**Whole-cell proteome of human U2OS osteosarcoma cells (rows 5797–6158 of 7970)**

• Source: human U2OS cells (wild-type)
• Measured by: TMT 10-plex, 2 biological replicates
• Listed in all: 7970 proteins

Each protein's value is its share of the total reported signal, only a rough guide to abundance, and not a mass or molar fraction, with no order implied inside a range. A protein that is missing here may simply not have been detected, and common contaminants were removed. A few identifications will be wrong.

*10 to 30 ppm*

| symbol | protein |
| --- | --- |
| ABCB10 | ATP-binding cassette sub-family B member 10, mitochondrial |
| ABHD16A | Phosphatidylserine lipase ABHD16A |
| ABHD5 | 1-acylglycerol-3-phosphate O-acyltransferase ABHD5 |
| ACD | Adrenocortical dysplasia protein homolog |
| ACVR1 | Activin receptor type-1 |
| ADAM15 | Disintegrin and metalloproteinase domain-containing protein 15 |
| ADCY3 | Adenylate cyclase type 3 |
| ADGRG1 | Adhesion G-protein coupled receptor G1 |
| AGO3 | Protein argonaute-3 |
| AKAP10 | A-kinase anchor protein 10, mitochondrial |
| ALG9 | Alpha-1,2-mannosyltransferase ALG9 |
| ALKBH3 | Alpha-ketoglutarate-dependent dioxygenase alkB homolog 3 |
| ALKBH6 | Probable RNA/DNA demethylase ALKBH6 |
| ALKBH8 | tRNA (carboxymethyluridine(34)-5-O)-methyltransferase ALKBH8 |
| ANAPC10 | Anaphase-promoting complex subunit 10 |
| ANKRD40 | Ankyrin repeat domain-containing protein 40 |
| AP5B1 | AP-5 complex subunit beta-1 |
| APBA3 | Amyloid-beta A4 precursor protein-binding family A member 3 |
| APPBP2 | Amyloid protein-binding protein 2 |
| ARGLU1 | Arginine and glutamate-rich protein 1 |
| ARHGEF26 | Rho guanine nucleotide exchange factor 26 |
| ARL6 | ADP-ribosylation factor-like protein 6 |
| ARL8A | ADP-ribosylation factor-like protein 8A |
| ARMC9 | LisH domain-containing protein ARMC9 |
| ARSA | Arylsulfatase A |
| ASCC1 | Activating signal cointegrator 1 complex subunit 1 |
| ASRGL1 | Isoaspartyl peptidase/L-asparaginase |
| ATF2 | Cyclic AMP-dependent transcription factor ATF-2 |
| ATP8A1 | Phospholipid-transporting ATPase IA |
| ATRX | Transcriptional regulator ATRX |
| AVEN | Cell death regulator Aven |
| B4GALT5 | Beta-1,4-galactosyltransferase 5 |
| BAK1 | Bcl-2 homologous antagonist/killer |
| BAZ2B | Bromodomain adjacent to zinc finger domain protein 2B |
| BCAR3 | Breast cancer anti-estrogen resistance protein 3 |
| BCL7C | B-cell CLL/lymphoma 7 protein family member C |
| BICD1 | Protein bicaudal D homolog 1 |
| BLOC1S2 | Biogenesis of lysosome-related organelles complex 1 subunit 2 |
| BLOC1S4 | Biogenesis of lysosome-related organelles complex 1 subunit 4 |
| BLZF1 | Golgin-45 |
| BMP1 | Bone morphogenetic protein 1 |
| BOD1 | Biorientation of chromosomes in cell division protein 1 |
| BRAF | Serine/threonine-protein kinase B-raf |
| BTN2A1 | Butyrophilin subfamily 2 member A1 |
| C11orf98 | Uncharacterized protein C11orf98 |
| C1orf122 | Uncharacterized protein C1orf122 |
| C1orf198 | Uncharacterized protein C1orf198 |
| C8orf33 | UPF0488 protein C8orf33 |
| C9orf72 | Guanine nucleotide exchange factor C9orf72 |
| CA12 | Carbonic anhydrase 12 |
| CAMK4 | Calcium/calmodulin-dependent protein kinase type IV |
| CAMKK1 | Calcium/calmodulin-dependent protein kinase kinase 1 |
| CBL | E3 ubiquitin-protein ligase CBL |
| CBR4 | 3-oxoacyl-[acyl-carrier-protein] reductase |
| CCDC14 | Coiled-coil domain-containing protein 14 |
| CCDC32 | Coiled-coil domain-containing protein 32 |
| CCDC9 | Coiled-coil domain-containing protein 9 |
| CCNT2 | Cyclin-T2 |
| CD63 | CD63 antigen |
| CDH13 | Cadherin-13 |
| CDK2AP1/CDK2AP2 | Cyclin-dependent kinase 2-associated protein 1 |
| CDK8 | Cyclin-dependent kinase 8 |
| CELSR2 | Cadherin EGF LAG seven-pass G-type receptor 2 |
| CENPI | Centromere protein I |
| CENPM | Centromere protein M |
| CEP41 | Centrosomal protein of 41 kDa |
| CEP57 | Centrosomal protein of 57 kDa |
| CEP83 | Centrosomal protein of 83 kDa |
| CERS6 | Ceramide synthase 6 |
| CETN3 | Centrin-3 |
| CGAS | Cyclic GMP-AMP synthase |
| CHPF2 | Chondroitin sulfate glucuronyltransferase |
| CHST3 | Carbohydrate sulfotransferase 3 |
| CINP | Cyclin-dependent kinase 2-interacting protein |
| CKAP2L | Cytoskeleton-associated protein 2-like |
| CLASRP | CLK4-associating serine/arginine rich protein |
| CMC4 | Cx9C motif-containing protein 4 |
| CNST | Consortin |
| CNTROB | Centrobin |
| COL16A1 | Collagen alpha-1(XVI) chain |
| CPEB4 | Cytoplasmic polyadenylation element-binding protein 4 |
| CRIP2 | Cysteine-rich protein 2 |
| CRTC1 | CREB-regulated transcription coactivator 1 |
| CSDC2 | Cold shock domain-containing protein C2 |
| CSGALNACT2 | Chondroitin sulfate N-acetylgalactosaminyltransferase 2 |
| CTBS | Di-N-acetylchitobiase |
| CTC1 | CST complex subunit CTC1 |
| CTSV | Cathepsin L2 |
| DCAF11 | DDB1- and CUL4-associated factor 11 |
| DCAF12L1 | DDB1- and CUL4-associated factor 12-like protein 1 |
| DCAF8L2 | DDB1- and CUL4-associated factor 8-like protein 2 |
| DCAKD | Dephospho-CoA kinase domain-containing protein |
| DDHD1 | Phospholipase DDHD1 |
| DGUOK | Deoxyguanosine kinase, mitochondrial |
| DNAAF2 | Protein kintoun |
| DOP1B | Protein DOP1B |
| DPYSL4 | Dihydropyrimidinase-related protein 4 |
| DSC2 | Desmocollin-2 |
| DUSP14 | Dual specificity protein phosphatase 14 |
| DVL2 | Segment polarity protein dishevelled homolog DVL-2 |
| DZIP3 | E3 ubiquitin-protein ligase DZIP3 |
| EBAG9 | Receptor-binding cancer antigen expressed on SiSo cells |
| EFR3A | Protein EFR3 homolog A |
| EGFL7 | Epidermal growth factor-like protein 7 |
| ENG | Endoglin |
| ERCC5 | DNA excision repair protein ERCC-5 |
| ETS1 | Protein C-ets-1 |
| EZH1 | Histone-lysine N-methyltransferase EZH1 |
| FAAP100 | Fanconi anemia core complex-associated protein 100 |
| FAM107B | Protein FAM107B |
| FAM20B | Glycosaminoglycan xylosylkinase |
| FARP2 | FERM, ARHGEF and pleckstrin domain-containing protein 2 |
| FBXL20 | F-box/LRR-repeat protein 20 |
| FBXO38 | F-box only protein 38 |
| FBXO9 | F-box only protein 9 |
| FCF1 | rRNA-processing protein FCF1 homolog |
| FRAS1 | Extracellular matrix organizing protein FRAS1 |
| FST | Follistatin |
| GALM | Galactose mutarotase |
| GALNT14 | Polypeptide N-acetylgalactosaminyltransferase 14 |
| GALNT16 | Polypeptide N-acetylgalactosaminyltransferase 16 |
| GAS6 | Growth arrest-specific protein 6 |
| GEMIN8 | Gem-associated protein 8 |
| GFPT2 | Glutamine--fructose-6-phosphate aminotransferase [isomerizing] 2 |
| GJA1 | Gap junction alpha-1 protein |
| GLI3 | Transcriptional activator GLI3 |
| GLUD2 | Glutamate dehydrogenase 2, mitochondrial |
| GNAI1 | Guanine nucleotide-binding protein G(i) subunit alpha-1 |
| GNG10 | Guanine nucleotide-binding protein G(I)/G(S)/G(O) subunit gamma-10 |
| GOLGA7 | Golgin subfamily A member 7 |
| GPAM | Glycerol-3-phosphate acyltransferase 1, mitochondrial |
| GPBP1L1 | Vasculin-like protein 1 |
| GPR107 | Protein GPR107 |
| GPSM1 | G-protein-signaling modulator 1 |
| GRK6 | G protein-coupled receptor kinase 6 |
| GSTT1 | Glutathione S-transferase theta-1 |
| HACD2 | Very-long-chain (3R)-3-hydroxyacyl-CoA dehydratase 2 |
| HEATR5A | HEAT repeat-containing protein 5A |
| HELB | DNA helicase B |
| HELZ2 | 3'-5' exoribonuclease HELZ2 |
| HLA-E | HLA class I histocompatibility antigen, alpha chain E |
| HMGXB4 | HMG domain-containing protein 4 |
| HPSE | Heparanase |
| HSDL1 | Inactive hydroxysteroid dehydrogenase-like protein 1 |
| HSF2 | Heat shock factor protein 2 |
| HSPA1L | Heat shock 70 kDa protein 1-like |
| ID1 | DNA-binding protein inhibitor ID-1 |
| IDS | Iduronate 2-sulfatase |
| IFRD1 | Interferon-related developmental regulator 1 |
| IFT140 | Intraflagellar transport protein 140 homolog |
| IL13RA2 | Interleukin-13 receptor subunit alpha-2 |
| INO80E | INO80 complex subunit E |
| INPP4B | Inositol polyphosphate 4-phosphatase type II |
| INPP5F | Phosphatidylinositide phosphatase SAC2 |
| INSR | Insulin receptor |
| IRF3 | Interferon regulatory factor 3 |
| ITCH | E3 ubiquitin-protein ligase Itchy homolog |
| ITGB3BP | Centromere protein R |
| KAT6A | Histone acetyltransferase KAT6A |
| KAT6B | Histone acetyltransferase KAT6B |
| KATNA1 | Katanin p60 ATPase-containing subunit A1 |
| KCNN4 | Intermediate conductance calcium-activated potassium channel protein 4 |
| KIF5A | Kinesin heavy chain isoform 5A |
| KLHL11 | Kelch-like protein 11 |
| LFNG | Beta-1,3-N-acetylglucosaminyltransferase lunatic fringe |
| LIN37 | Protein lin-37 homolog |
| LMBRD1 | Lysosomal cobalamin transport escort protein LMBD1 |
| LOX | Protein-lysine 6-oxidase |
| LRP8 | Low-density lipoprotein receptor-related protein 8 |
| LRRC37B | Leucine-rich repeat-containing protein 37B |
| LSM1 | U6 snRNA-associated Sm-like protein LSm1 |
| LYPLAL1 | Lysophospholipase-like protein 1 |
| LZTS2 | Leucine zipper putative tumor suppressor 2 |
| MAGEA8 | Melanoma-associated antigen 8 |
| MAGEB1 | Melanoma-associated antigen B1 |
| MAP4K2 | Mitogen-activated protein kinase kinase kinase kinase 2 |
| MAP7D3 | MAP7 domain-containing protein 3 |
| MARCHF6 | E3 ubiquitin-protein ligase MARCHF6 |
| MED11 | Mediator of RNA polymerase II transcription subunit 11 |
| MED25 | Mediator of RNA polymerase II transcription subunit 25 |
| MED7 | Mediator of RNA polymerase II transcription subunit 7 |
| MEIS1/MEIS2 | Homeobox protein Meis1 |
| METTL17 | Ribosome assembly protein METTL17, mitochondrial |
| METTL2A | tRNA N(3)-cytidine methyltransferase METTL2A |
| MIEN1 | Migration and invasion enhancer 1 |
| MIER3 | Mesoderm induction early response protein 3 |
| MINK1 | Misshapen-like kinase 1 |
| MITD1 | MIT domain-containing protein 1 |
| MOCOS | Molybdenum cofactor sulfurase |
| MORF4L2 | Mortality factor 4-like protein 2 |
| MSMO1 | Methylsterol monooxygenase 1 |
| MSRA | Mitochondrial peptide methionine sulfoxide reductase |
| MTF1 | Metal regulatory transcription factor 1 |
| MTFMT | Methionyl-tRNA formyltransferase, mitochondrial |
| MTHFR | Methylenetetrahydrofolate reductase (NADPH) |
| MTMR9 | Myotubularin-related protein 9 |
| MTRF1 | Peptide chain release factor 1, mitochondrial |
| NAGLU | Alpha-N-acetylglucosaminidase |
| NCBP2AS2 | Protein NCBP2AS2 |
| NCOA3 | Nuclear receptor coactivator 3 |
| NDEL1 | Nuclear distribution protein nudE-like 1 |
| NEURL4 | Neuralized-like protein 4 |
| NFYB | Nuclear transcription factor Y subunit beta |
| NME4 | Nucleoside diphosphate kinase, mitochondrial |
| NOCT | Nocturnin |
| NOL3 | Nucleolar protein 3 |
| NSUN6 | tRNA (cytosine(72)-C(5))-methyltransferase NSUN6 |
| NTAN1 | Protein N-terminal asparagine amidohydrolase |
| NTAQ1 | Protein N-terminal glutamine amidohydrolase |
| ORMDL1 | ORM1-like protein 1 |
| OSBPL10 | Oxysterol-binding protein-related protein 10 |
| OSBPL1A | Oxysterol-binding protein-related protein 1 |
| OSBPL6 | Oxysterol-binding protein-related protein 6 |
| PARD6G | Partitioning defective 6 homolog gamma |
| PCBP4 | Poly(rC)-binding protein 4 |
| PCDHA7/PCDHA9/PCDHA5/… | Protocadherin alpha-7 |
| PCDHGC3 | Protocadherin gamma-C3 |
| PCGF6 | Polycomb group RING finger protein 6 |
| PDK1 | [Pyruvate dehydrogenase (acetyl-transferring)] kinase isozyme 1, mitochondrial |
| PDP2 | [Pyruvate dehydrogenase [acetyl-transferring]]-phosphatase 2, mitochondrial |
| PDZD11 | PDZ domain-containing protein 11 |
| PGAP4 | GPI-N-acetylgalactosamine transferase PGAP4 |
| PGS1 | CDP-diacylglycerol--glycerol-3-phosphate 3-phosphatidyltransferase, mitochondrial |
| PHKA2 | Phosphorylase b kinase regulatory subunit alpha, liver isoform |
| PHYHD1 | Phytanoyl-CoA dioxygenase domain-containing protein 1 |
| PIGU | GPI-anchor transamidase component PIGU |
| PIK3R2 | Phosphatidylinositol 3-kinase regulatory subunit beta |
| PIMREG | Protein PIMREG |
| PIP4K2B | Phosphatidylinositol 5-phosphate 4-kinase type-2 beta |
| PKNOX1 | Homeobox protein PKNOX1 |
| PLCH1 | 1-phosphatidylinositol 4,5-bisphosphate phosphodiesterase eta-1 |
| PLEKHA1 | Pleckstrin homology domain-containing family A member 1 |
| PLEKHF2 | Pleckstrin homology domain-containing family F member 2 |
| PLSCR1 | Phospholipid scramblase 1 |
| PNKD | Probable thioesterase PNKD |
| PNPLA4 | Patatin-like phospholipase domain-containing protein 4 |
| POLR1H | DNA-directed RNA polymerase I subunit RPA12 |
| POM121C | Nuclear envelope pore membrane protein POM 121C |
| PPFIA3 | Liprin-alpha-3 |
| PPP1R12C | Protein phosphatase 1 regulatory subunit 12C |
| PPRC1 | Peroxisome proliferator-activated receptor gamma coactivator-related protein 1 |
| PRAF2 | PRA1 family protein 2 |
| PRDM2 | PR domain zinc finger protein 2 |
| PREX1 | Phosphatidylinositol 3,4,5-trisphosphate-dependent Rac exchanger 1 protein |
| PRXL2B | Prostamide/prostaglandin F synthase |
| PSMG4 | Proteasome assembly chaperone 4 |
| PTCD2 | Pentatricopeptide repeat-containing protein 2, mitochondrial |
| PTDSS1 | Phosphatidylserine synthase 1 |
| PTGIS | Prostacyclin synthase |
| PTPRA | Receptor-type tyrosine-protein phosphatase alpha |
| PTPRJ | Receptor-type tyrosine-protein phosphatase eta |
| PTRH1 | Peptidyl-tRNA hydrolase |
| RAB30 | Ras-related protein Rab-30 |
| RAB3D | Ras-related protein Rab-3D |
| RAB3IP | Rab-3A-interacting protein |
| RABAC1 | Prenylated Rab acceptor protein 1 |
| RABEPK | Rab9 effector protein with kelch motifs |
| RARA | Retinoic acid receptor alpha |
| RBPMS2 | RNA-binding protein with multiple splicing 2 |
| RCE1 | CAAX prenyl protease 2 |
| RDH14 | Retinol dehydrogenase 14 |
| REEP3 | Receptor expression-enhancing protein 3 |
| REEP6 | Receptor expression-enhancing protein 6 |
| RETREG2 | Reticulophagy regulator 2 |
| RGPD3 | RanBP2-like and GRIP domain-containing protein 3 |
| RHBDF2 | Inactive rhomboid protein 2 |
| RIN1 | Ras and Rab interactor 1 |
| RNASEH1 | Ribonuclease H1 |
| RNF187 | E3 ubiquitin-protein ligase RNF187 |
| RNF7 | RING-box protein 2 |
| RNGTT | mRNA-capping enzyme |
| S100A6 | Protein S100-A6 |
| SASH1 | SAM and SH3 domain-containing protein 1 |
| SAV1 | Protein salvador homolog 1 |
| SBF2 | Myotubularin-related protein 13 |
| SDC2 | Syndecan-2 |
| SDHAF3 | Succinate dehydrogenase assembly factor 3, mitochondrial |
| SECISBP2 | Selenocysteine insertion sequence-binding protein 2 |
| SELENON | Selenoprotein N |
| SEPTIN6 | Septin-6 |
| SETD9 | SET domain-containing protein 9 |
| SGCB | Beta-sarcoglycan |
| SGO1 | Shugoshin 1 |
| SH3BP5 | SH3 domain-binding protein 5 |
| SH3GL2 | Endophilin-A1 |
| SHB | SH2 domain-containing adapter protein B |
| SHROOM1 | Protein Shroom1 |
| SIK3 | Serine/threonine-protein kinase SIK3 |
| SLC25A40 | Mitochondrial glutathione transporter SLC25A40 |
| SLC25A44 | Solute carrier family 25 member 44 |
| SLC25A51 | Mitochondrial nicotinamide adenine dinucleotide transporter SLC25A51 |
| SLC2A12 | Solute carrier family 2, facilitated glucose transporter member 12 |
| SLC35F6 | Solute carrier family 35 member F6 |
| SLC39A6 | Zinc transporter ZIP6 |
| SLC39A7 | Zinc transporter SLC39A7 |
| SLC6A15 | Sodium-dependent neutral amino acid transporter B(0)AT2 |
| SLC6A9 | Sodium- and chloride-dependent glycine transporter 1 |
| SLC9A6 | Sodium/hydrogen exchanger 6 |
| SNAP47 | Synaptosomal-associated protein 47 |
| SNCA | Alpha-synuclein |
| SNX16 | Sorting nexin-16 |
| SOS1 | Son of sevenless homolog 1 |
| SP2 | Transcription factor Sp2 |
| SPOP | Speckle-type POZ protein |
| SPPL2B | Signal peptide peptidase-like 2B |
| STK33 | Serine/threonine-protein kinase 33 |
| STK35/PDIK1L | Serine/threonine-protein kinase 35 |
| STK39 | STE20/SPS1-related proline-alanine-rich protein kinase |
| STXBP4 | Syntaxin-binding protein 4 |
| SUPT20H | Transcription factor SPT20 homolog |
| SUSD5 | Sushi domain-containing protein 5 |
| TAF9B | Transcription initiation factor TFIID subunit 9B |
| TAOK3 | Serine/threonine-protein kinase TAO3 |
| TAPBP | Tapasin |
| TARS3 | Threonine--tRNA ligase 2, cytoplasmic |
| TBC1D22A | TBC1 domain family member 22A |
| TCF3 | Transcription factor E2-alpha |
| TENT2 | Poly(A) RNA polymerase GLD2 |
| TERF1 | Telomeric repeat-binding factor 1 |
| TET2 | Methylcytosine dioxygenase TET2 |
| TFEB | Transcription factor EB |
| TGFB1I1 | Transforming growth factor beta-1-induced transcript 1 protein |
| THAP11 | THAP domain-containing protein 11 |
| TINF2 | TERF1-interacting nuclear factor 2 |
| TMBIM6 | Bax inhibitor 1 |
| TMEM132A | Transmembrane protein 132A |
| TMEM50A | Transmembrane protein 50A |
| TMPPE | Transmembrane protein with metallophosphoesterase domain |
| TNRC18 | Trinucleotide repeat-containing gene 18 protein |
| TPBG | Trophoblast glycoprotein |
| TRAF5 | TNF receptor-associated factor 5 |
| TRAPPC13 | Trafficking protein particle complex subunit 13 |
| TRIM44 | Tripartite motif-containing protein 44 |
| TSPYL2 | Testis-specific Y-encoded-like protein 2 |
| TULP3 | Tubby-related protein 3 |
| TWNK | Twinkle mtDNA helicase |
| UBAP1 | Ubiquitin-associated protein 1 |
| UBE2L6 | Ubiquitin/ISG15-conjugating enzyme E2 L6 |
| UHRF2 | E3 ubiquitin-protein ligase UHRF2 |
| USP40 | Ubiquitin carboxyl-terminal hydrolase 40 |
| USP6NL | USP6 N-terminal-like protein |
| UXT | Protein UXT |
| VAV2 | Guanine nucleotide exchange factor VAV2 |
| VMP1 | Vacuole membrane protein 1 |
| VPS8 | Vacuolar protein sorting-associated protein 8 homolog |
| VTI1A | Vesicle transport through interaction with t-SNAREs homolog 1A |
| WASHC2C | WASH complex subunit 2C |
| WEE1 | Wee1-like protein kinase |
| WNK3 | Serine/threonine-protein kinase WNK3 |
| WWOX | WW domain-containing oxidoreductase |
| YIPF5 | Protein YIPF5 |
| ZCCHC4 | rRNA N(6)-adenosine-methyltransferase ZCCHC4 |
| ZCRB1 | Zinc finger CCHC-type and RNA-binding motif-containing protein 1 |
| ZDBF2 | DBF4-type zinc finger-containing protein 2 |
| ZDHHC13 | Palmitoyltransferase ZDHHC13 |
| ZFP36L2 | mRNA decay activator protein ZFP36L2 |
| ZFP64 | Zinc finger protein 64 |
| ZFYVE9 | Zinc finger FYVE domain-containing protein 9 |
| ZNF277 | Zinc finger protein 277 |
| ZNF385A | Zinc finger protein 385A |
| ZNF827 | Zinc finger protein 827 |
| ZSCAN26 | Zinc finger and SCAN domain-containing protein 26 |